== Syx6 (HL02043p) in Drosophila melanogaster ==

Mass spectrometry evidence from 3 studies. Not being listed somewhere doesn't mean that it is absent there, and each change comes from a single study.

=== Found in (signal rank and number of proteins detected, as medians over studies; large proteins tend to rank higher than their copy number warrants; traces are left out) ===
* head | #3700 of 6200 (2 studies, 3100 to 4300)

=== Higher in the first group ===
* P. entomophila infection (6 h) vs uninfected [dissected guts of adult male Drosophila melanogaster]: 1.6x (n=5)
* P. entomophila infection (16 h) vs uninfected [dissected guts of adult male Drosophila melanogaster]: 1.7x (n=5)